**SLC39A2, Zinc transporter ZIP2, Homo sapiens**

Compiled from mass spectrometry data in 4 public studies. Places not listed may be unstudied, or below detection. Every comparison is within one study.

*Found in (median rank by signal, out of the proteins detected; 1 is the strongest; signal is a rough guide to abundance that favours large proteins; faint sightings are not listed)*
• sperm	rank 3000 of 6800 (2 studies, 2200 to 3900)

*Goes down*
• human SW1222 colorectal cancer cells | acidic pH 6.4 vs pH 7.4, both in hypoxia | 4× (n=3)

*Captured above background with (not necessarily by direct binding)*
• anti-FLAG pull-downs from human HaCaT keratinocytes expressing FLAG-tagged dengue virus envelope protein | E273T envelope pull-down vs control pull-down | quantified only in HaCaT E273T (n=3)